Uncharacterized protein (C4B63_101g13), Trypanosoma cruzi [A0A2V2UW86]

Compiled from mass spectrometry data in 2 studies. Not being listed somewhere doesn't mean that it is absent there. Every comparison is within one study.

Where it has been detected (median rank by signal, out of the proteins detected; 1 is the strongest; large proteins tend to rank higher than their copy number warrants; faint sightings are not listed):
- cultured cells — #1100 of 3200 (1 study)
- trypomastigotes — #1100 of 2300 (1 study)
- cultured cells (Trypanosoma cruzi with Rattus norvegicus) — #2000 of 3100 (1 study)

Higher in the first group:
- metacyclic trypomastigotes vs epimastigotes [Trypanosoma cruzi Sylvio X10 metacyclic trypomastigotes purified from culture vs Trypanosoma cruzi Sylvio X10 epimastigotes from axenic culture]: 5.2× (n=4)
- cell-derived trypomastigotes vs epimastigotes [Trypanosoma cruzi Sylvio X10 cell culture-derived trypomastigotes from infected H9-C2 cardiomyocyte cultures vs Trypanosoma cruzi Sylvio X10 epimastigotes from axenic culture]: 4× (n=4)